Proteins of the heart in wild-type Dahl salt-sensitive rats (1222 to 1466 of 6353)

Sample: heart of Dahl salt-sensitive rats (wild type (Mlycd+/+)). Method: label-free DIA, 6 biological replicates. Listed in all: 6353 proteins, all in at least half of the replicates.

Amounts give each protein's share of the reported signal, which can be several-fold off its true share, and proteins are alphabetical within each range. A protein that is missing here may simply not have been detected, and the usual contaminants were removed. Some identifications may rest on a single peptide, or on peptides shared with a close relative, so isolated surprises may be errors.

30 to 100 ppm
Gene,Protein id
A0A8I5ZNE7,A0A8I5ZNE7
A0A8I5ZQ24,A0A8I5ZQ24
A0A8I5ZQB2,A0A8I5ZQB2
A0A8I5ZR44,A0A8I5ZR44
A0A8I5ZWK4,A0A8I5ZWK4
A0A8I6A263,A0A8I6A263
Aars1,P50475
Abhd16a,Q6MG55
Acot7,Q64559
Actr1a,P85515
Add1,Q63028
Adprs,B0K017
Afg1l,Q32PX9
Akr1b10,Q6AY99
Aldh1a1,P51647
Aldh3a2,P30839
Ank3,O70511
Ankrd1,Q8R560
Anp32a,P49911
Apoh,P26644
Arhgap1,A0A0G2JYR5
Arpc1a,Q99PD4
Arpc2,P85970
Atp6v1b2,P62815
Atp6v1c1,Q5FVI6
Bag2,B0BN74
Bst2,Q811A2
Btf3,F7EZE5
Btf3l4,D4A3I4
C4,P08649
C4b,Q6MG90
Camk2d,P15791
Capg,Q6AYC4
Ccdc22,P86182
Cd34,B1PLB1
Chmp1a,A0A8I6GLB8
Clip1,Q9JK25
Clpb,Q9WTT2
Clu,P05371
Coasy,Q5XIA5
Col6a6,D3ZL10
Coro1b,O89046
Cox15,D4A414
Cpa3,P21961
Cse1l,D3ZPR0
Cst3,P14841
D3ZE08,D3ZE08
D3ZMB4,D3ZMB4
D3ZSL2,D3ZSL2
D4A4P4,D4A4P4
Dek,Q6AXS3
Dhodh,Q63707
Dhrs7c,D3ZGP9
Dlg1,Q62696
Dnaja4,Q4QR73
Dnajb6,Q6AYU3
Dpp4,P14740
Dynlrb1,P62628
Ecm1,Q62894
Eif2s3y,C9WPN6
Eif3c,B5DFC8
Eif3i,B0BNA7
Eif3j,A0JPM9
Eif4e,P63074
Eml1,Q4V8C3
ENSRNOG00000064589,A0A8I6A4U0
Epb41,A0A8I5Y1T6
Epb41l2,A0A0G2K162
Etf1,Q5U2Q7
F7F5P9,F7F5P9
Fam136a,B0BN94
Farsa,Q505J8
Fkbp4,Q9QVC8
Flnb,A0A0G2JXT8
Fmc1,Q4G012
Fn3k,D3ZZU8
Frmd5,F1LT14
Fus,Q5PQK2
Gbp1,A0A8I6GE08
Gna11,Q9JID2
Gnas,Q63803
Gnl1,Q6MG06
Gpc4,Q642B0
Gpt,P25409
Gpx4,P36970
Gsr,P70619
H1-9,D3ZZW6
Hddc2,D3ZKT8
Hdlbp,Q9Z1A6
Hmga1,Q8K585
Htra2,B0BNB9
Igf2r,G3V824
Ilf3,Q9JIL3
Inhca,A0A8I6AEF9
Ipo7,D4AE96
Isca1,Q80W96
Itga1,P18614
Itga7,Q63258
Itih2,A0A8I5ZVC4
Itpa,D3ZW55
Kank2,D3ZD05
Kars1,Q5XIM7
Kcng2,Q9QYU3
Ktn1,A0A8I6A4W2
Lancl1,Q9QX69
Lars2,A0A8I5ZU78
Lasp1,Q99MZ8
Limch1,A0A8I6AJT8
Limd1,B5DEH0
Lin28b,D3ZIK1
Lyrm4,D3ZYM7
Lzic,Q5PQN7
Map1a,P34926
Mapk1,P63086
Mapk3,P21708
Mat2a,P18298
Meis2,D4A2T5
Mrpl14,Q7M0E7
Mrpl17,Q6PDW6
Mrpl40,P83565
Mrpl45,D4A104
Mrpl58,A0A8I6GEF9
Mrpl9,Q641X9
Mrps15,Q5XI37
Mrps2,D3ZY44
Mrps35,D4A9Z6
Msi2,A0A8I6AQW7
Msra,Q923M1
Mt-co1,P05503
Mt-co3,P05505
Mylk,D3ZFU9
Myom3,D4A228
Myzap,Q5EB94
Nceh1,B2GV54
Ndufaf3,O08776
Nedd4,Q62940
Nenf,Q6IUR5
Nlrx1,Q5FVQ8
Nono,Q5FVM4
Nt5e,P21588
Nudt13,M0R515
Nudt19,Q6AYD9
Nutf2,P61972
Ostf1,Q6P686
Otub1,B2RYG6
P02761,P02761
Pacsin3,G3V9N7
Paics,P51583
Pak2,Q64303
Pcnp,Q7TP40
Pdap1,Q62785
Pdf,F1LVY9
Pdp1,O88483
Pecam1,Q3SWT0
Pfdn6,Q6MGC4
Pfn2,Q9EPC6
Phldb1,Q63312
Pitpna,P16446
Plaa,P54319
Plbd1,Q5U2V4
Plgrkt,D4ACN8
Pnpla8,D3ZRC4
Pnpt1,G3V6G7
Polr1h,Q6MFY5
Ppp1r3a,D3ZM60
Ppp2r2a,P36876
Ppp6c,Q64620
Prkag1,P80385
Psmb5,P28075
Psmd11,F1LMZ8
Psmd12,Q5XIC6
Ptcd2,A0A8I5ZPV5
Ptgis,Q62969
Ptgr3,D4A264
Q6AXW2,Q6AXW2
Q6P685,Q6P685
Qki,Q91XU1
Rab11fip5,A0A0G2K4A0
Rab21,Q6AXT5
Rbm14,M0R9Q1
Rcn1,D3ZUB0
Rcsd1,A0A8I5YCC4
Rdh14,D3ZUY0
Rnh1,P29315
Rock2,Q62868
Romo1,D4A742
Rpl18a,P62718
Rpl32,P62912
Rpn2,P25235
Rps15,P62845
Rps24,P62850
Rps27,Q71TY3
S100a4,P05942
Sardh,Q64380
Sars2,D3ZM09
Sdr39u1,D3ZYY0
Sec24c,A0A0G2K626
Sec31b,D4ADQ9
Serpina3m,Q63556
Set,Q63945
Sgcg,Q5XID6
Slc12a7,Q5RK27
Slc25a42,P0C546
Slc2a4,P19357
Slirp,D4A4W6
Snd1,Q66X93
Snrpa,Q5U214
Snx2,A0A8I6A678
Snx3,Q5U211
Sparc,P16975
Ssb,P38656
Sspn,D4ABT9
Stat1,F1M9D6
Stmn1,P13668
Stub1,A6HD62
Stx12,G3V7P1
Surf1,Q9QXU2
Sync,A0A8I6ADE8
Tagln,P31232
Tars2,Q68FW7
Tas1r3,Q923K1
Tesc,A0A8I5Y9W2
Tfrc,Q99376
Timm22,Q9JKW1
Tjp1,A0A0G2K2P5
Tmed9,Q5I0E7
Tmem11,B0BN86
Tmsb10,P63312
Tmx2,Q5XIK2
Tppp3,Q5PPN5
Trappc3,Q5U1Z2
Trnt1,Q4VBH2
Tsg101,Q6IRE4
Tuba8,Q6AY56
Txn2,P97615
Ube2b,P63149
Ube2d3,P61078
Ube2k,A0A8I6A356
Ubxn1,Q499N6
Ufd1,Q9ES53
Utrn,G3V7L1
Wars1,Q6P7B0
Yap1,Q2EJA0
Yars1,Q4KM49
Ywhab,P35213